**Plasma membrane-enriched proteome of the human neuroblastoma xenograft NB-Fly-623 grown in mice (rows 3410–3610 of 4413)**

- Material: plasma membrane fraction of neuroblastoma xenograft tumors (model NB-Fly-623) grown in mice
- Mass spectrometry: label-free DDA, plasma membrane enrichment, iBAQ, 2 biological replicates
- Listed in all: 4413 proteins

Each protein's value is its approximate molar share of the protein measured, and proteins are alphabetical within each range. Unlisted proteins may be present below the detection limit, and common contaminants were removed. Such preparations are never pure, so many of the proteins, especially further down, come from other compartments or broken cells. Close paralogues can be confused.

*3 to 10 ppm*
- AAAS; annotated in: nucleus and nuclear pore complex
- ACAA1; annotated in: peroxisome
- AHCTF1; annotated in: cytoplasm and nucleus
- ALDH16A1
- ALDH2; annotated in: mitochondrion
- ANGPTL2; annotated in: secreted
- ANK3; annotated in: cytoplasm and cytoskeleton
- ANKH; annotated in: cell membrane
- ANKHD1; annotated in: cytoplasm
- ANKRD50; annotated in: endosome
- ANO10; annotated in: cell membrane
- AP3B1; annotated in: cytoplasmic vesicle and clathrin-coated vesicle membrane
- ARFGEF3; annotated in: cytoplasm and cytoplasmic vesicle
- ARHGEF1; annotated in: cytoplasm and membrane
- ARHGEF28; annotated in: cytoplasm and cell membrane
- ARL6IP4; annotated in: nucleus and nucleolus
- ARMC9; annotated in: cytoplasm and cytoskeleton
- ASL
- ASMTL
- ATP13A3; annotated in: recycling endosome membrane and early endosome membrane
- ATP1A2; annotated in: membrane and cell membrane
- BIRC6; annotated in: Golgi and endosome
- BMERB1
- BTBD17; annotated in: secreted
- BUD31; annotated in: nucleus
- CACNA1E; annotated in: membrane
- CAMSAP2; annotated in: cytoplasm and cytoskeleton
- CCDC51; annotated in: mitochondrion
- CDC5L; annotated in: nucleus and cytoplasm
- CDKN2AIP; annotated in: nucleus and nucleoplasm
- CEP41; annotated in: cytoplasm and cytoskeleton
- CLASP2; annotated in: cytoplasm and cytoskeleton
- CLPP; annotated in: mitochondrion
- CNTN3; annotated in: cell membrane
- COG7; annotated in: Golgi
- CPN1; annotated in: secreted and extracellular space
- CPNE8
- CPSF1; annotated in: nucleus and nucleoplasm
- CRELD1; annotated in: membrane
- CSDE1; annotated in: cytoplasm and stress granule
- CTSC; annotated in: lysosome
- CYFIP2; annotated in: cytoplasm and nucleus
- CYLD; annotated in: cytoplasm and perinuclear region
- DAGLB; annotated in: cell membrane
- DAP3; annotated in: mitochondrion
- DDX42; annotated in: cytoplasm and nucleus
- DFFA; annotated in: cytoplasm
- DIP2C
- DIS3L2; annotated in: cytoplasm and p-body
- DLAT; annotated in: mitochondrion
- DLG3
- DLST; annotated in: mitochondrion and nucleus
- DPP9; annotated in: cytoplasm and cytosol
- DPY19L3; annotated in: endoplasmic reticulum
- DYNC1I1; annotated in: cytoplasm and chromosome
- EDC3; annotated in: cytoplasm and p-body
- EFHD2; annotated in: membrane raft
- EHD3; annotated in: recycling endosome membrane and cell membrane
- ELMO2; annotated in: cytoplasm and cytosol
- EPN2; annotated in: cytoplasm and cytoplasmic vesicle
- ERMP1; annotated in: endoplasmic reticulum
- ETFA; annotated in: mitochondrion
- EXOC3; annotated in: cytoplasm and perinuclear region
- EXOSC8; annotated in: cytoplasm and nucleus
- F2; annotated in: secreted and extracellular space
- FBP1
- FBXO21
- FGFR1; annotated in: cell membrane and nucleus
- FLYWCH2
- FTSJ3; annotated in: nucleus and nucleolus
- FUNDC1; annotated in: mitochondrion
- GABPA; annotated in: nucleus
- GATAD2B; annotated in: nucleus and chromosome
- GEMIN4; annotated in: cytoplasm and nucleus
- GEMIN5; annotated in: nucleus and nucleoplasm
- GLB1; annotated in: lysosome and cytoplasm
- GSTM2; annotated in: cytoplasm
- HCFC1; annotated in: cytoplasm and nucleus
- HDAC6; annotated in: cytoplasm and cytoskeleton
- HEATR5B; annotated in: cytoplasm and perinuclear region
- HEATR6
- HMBS; annotated in: cytoplasm and cytosol
- HMOX1; annotated in: endoplasmic reticulum
- IGF1R; annotated in: cell membrane
- INPP5F; annotated in: membrane and clathrin-coated pit
- ITPR2; annotated in: endoplasmic reticulum and cytoplasmic vesicle
- KCNH2; annotated in: cell membrane
- KDELR2; annotated in: endoplasmic reticulum and Golgi
- KIF14; annotated in: nucleus and cytoplasm
- LIG3; annotated in: mitochondrion and nucleus
- LINGO1; annotated in: cell membrane
- LNPEP; annotated in: cell membrane and secreted
- LRBA; annotated in: cell membrane and endoplasmic reticulum
- LRRC40
- LSM14A; annotated in: cytoplasm and p-body
- LTV1; annotated in: cytoplasm
- MANSC1; annotated in: membrane
- MDC1; annotated in: nucleus and chromosome
- MED4; annotated in: nucleus
- MMP16; annotated in: cell membrane and secreted
- MRPL45; annotated in: mitochondrion
- MTMR9; annotated in: cytoplasm and cell projection
- MTX3; annotated in: mitochondrion
- NAV1; annotated in: cytoplasm and cytoskeleton
- NBR1; annotated in: cytoplasm and cytoplasmic vesicle
- NCALD
- NCDN; annotated in: cytoplasm and cytosol
- NCEH1; annotated in: cell membrane and microsome
- NOVA2; annotated in: nucleus
- NUMBL; annotated in: cytoplasm
- NUP153; annotated in: nucleus and nuclear pore complex
- OLFML3; annotated in: secreted
- OSBPL1A; annotated in: late endosome
- PAPOLA; annotated in: cytoplasm and nucleus
- PCBP4; annotated in: cytoplasm
- PCNX3; annotated in: membrane
- PDS5A; annotated in: nucleus
- PDS5B; annotated in: nucleus
- PIGG; annotated in: endoplasmic reticulum
- PIP4K2C; annotated in: endoplasmic reticulum and cytoplasm
- PITPNC1; annotated in: cytoplasm
- PKN1; annotated in: cytoplasm and nucleus
- PKP2; annotated in: nucleus and cell junction
- PLBD2; annotated in: lysosome
- POFUT2; annotated in: endoplasmic reticulum and Golgi
- POLDIP3; annotated in: nucleus and cytoplasm
- POLR1B; annotated in: nucleus and nucleolus
- POLR3D; annotated in: nucleus
- POMT1; annotated in: endoplasmic reticulum
- PON2; annotated in: membrane
- PPP1R21; annotated in: early endosome
- PPP3CB; annotated in: cytoplasm
- PRCC; annotated in: nucleus
- PRRT4; annotated in: membrane
- PRX; annotated in: cell membrane and nucleus
- PTP4A3; annotated in: cell membrane and early endosome
- PTPN12; annotated in: cytoplasm and cell junction
- PURA; annotated in: nucleus
- PXDN; annotated in: secreted and extracellular space
- RABEP1; annotated in: cytoplasm and early endosome
- RABL6; annotated in: cytoplasm and nucleus
- RAF1; annotated in: cytoplasm and cell membrane
- RAP1GDS1; annotated in: cytoplasm and cytosol
- RASAL2
- RGL2
- RHOBTB3; annotated in: Golgi
- RIMS3; annotated in: synapse
- RMDN3; annotated in: mitochondrion and cytoplasm
- RNF14; annotated in: cytoplasm and nucleus
- ROCK2; annotated in: cytoplasm and cell membrane
- RPAP3
- RPTOR; annotated in: lysosome and cytoplasm
- RTL8A/RTL8B/RTL8C
- RTN4R; annotated in: cell membrane and membrane raft
- RUFY2; annotated in: nucleus
- SAFB; annotated in: nucleus
- SAMD4B; annotated in: cytoplasm and nucleus
- SCARF2; annotated in: membrane
- SDC3; annotated in: cell membrane
- SEC24D; annotated in: cytoplasmic vesicle and copii-coated vesicle membrane
- SERPINE2; annotated in: secreted and extracellular space
- SF3A2; annotated in: nucleus
- SIRT5; annotated in: mitochondrion and cytoplasm
- SLC12A7; annotated in: cell membrane
- SMAD1; annotated in: cytoplasm and nucleus
- SMARCB1; annotated in: nucleus
- SMN1; annotated in: nucleus and gem
- SMPDL3B; annotated in: secreted and cell membrane
- SMYD5; annotated in: cytoplasm
- SNRPC; annotated in: nucleus
- SNX11; annotated in: cell membrane and endosome
- SNX7; annotated in: early endosome membrane
- SPAG7; annotated in: nucleus
- SPTA1; annotated in: cytoplasm and cytoskeleton
- SRSF6; annotated in: nucleus
- ST7; annotated in: membrane
- STIM1; annotated in: cell membrane and endoplasmic reticulum
- TANC2; annotated in: cell projection and dendritic spine
- TBC1D5; annotated in: endosome membrane and cytoplasmic vesicle
- TBCK; annotated in: cytoplasm and cytoskeleton
- TMEM151A; annotated in: endoplasmic reticulum and cell projection
- TMEM176B; annotated in: nucleus
- TMEM214; annotated in: endoplasmic reticulum
- TMEM38B; annotated in: endoplasmic reticulum
- TPBGL; annotated in: membrane
- TRAPPC10; annotated in: Golgi
- TRMT6; annotated in: nucleus
- TRPM7; annotated in: cell membrane and cytoplasmic vesicle membrane
- UBE4A; annotated in: cytoplasm
- UBXN6; annotated in: cytoplasm and cytosol
- USP47; annotated in: cytoplasm
- VPS11; annotated in: endosome and late endosome membrane
- VPS13A; annotated in: mitochondrion and endoplasmic reticulum
- VPS18; annotated in: late endosome membrane and lysosome
- WASHC4; annotated in: early endosome
- WDR4; annotated in: nucleus and chromosome
- WWOX; annotated in: cytoplasm and nucleus
- XPO6; annotated in: nucleus and cytoplasm
- ZC3HC1; annotated in: nucleus
- ZFAND5; annotated in: cytoplasm
- ZRANB2; annotated in: nucleus